== Pseudomonas putida KT2440 culture supernatant proteins after three days on lignin-derived alkaline pretreated liquor versus M9 medium ==

Proteins in cell-free culture supernatants of Pseudomonas putida KT2440 were compared between growth on alkaline pretreated liquor and growth in M9 minimal medium, both for three days. The liquor is a lignin-rich stream from alkaline pretreatment of plant biomass. The supernatant holds secreted proteins, shed flagella and outer membrane vesicles.

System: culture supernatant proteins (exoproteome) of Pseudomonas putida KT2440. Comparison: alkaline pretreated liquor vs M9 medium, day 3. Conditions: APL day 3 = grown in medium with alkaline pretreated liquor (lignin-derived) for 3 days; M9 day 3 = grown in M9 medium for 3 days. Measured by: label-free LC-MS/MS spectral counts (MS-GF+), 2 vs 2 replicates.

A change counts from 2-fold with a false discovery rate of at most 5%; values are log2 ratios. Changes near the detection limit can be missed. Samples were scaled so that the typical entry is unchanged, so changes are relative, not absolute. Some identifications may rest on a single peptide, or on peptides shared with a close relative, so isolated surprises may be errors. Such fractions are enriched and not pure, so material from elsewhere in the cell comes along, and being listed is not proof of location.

Of 2219 proteins tested, 4 were higher and 2 lower in “APL day 3” than in “M9 day 3”.

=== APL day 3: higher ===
Gene or accession	Name	Log2 fold change	Replicates agreeing
NP_746614.1	hypothetical protein	+5.6	2/2
NP_746496.1	flagellar rod assembly protein FlgJ	+4.4	2/2

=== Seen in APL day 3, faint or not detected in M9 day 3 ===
Gene or accession	Description	Replicates detected
azoR1	FMN-dependent NADH:quinone oxidoreductase 1	2/2
NP_742242.1	quinone oxidoreductase	2/2

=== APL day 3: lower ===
Gene or accession	Protein	Log2 fold change	Replicates agreeing
NP_743154.1	hypothetical protein	-4.8	2/2
NP_745925.1	hypothetical protein	-2.6	2/2

The hypothetical protein NP_746614.1 is strongly raised with the liquor. Two quinone-reducing oxidoreductases, AzoR1 and a quinone oxidoreductase, are detected only with the liquor, which may relate to quinone-like compounds from lignin. Supernatants from the liquor carry more cytoplasmic protein overall, so vesicle release or some lysis may contribute.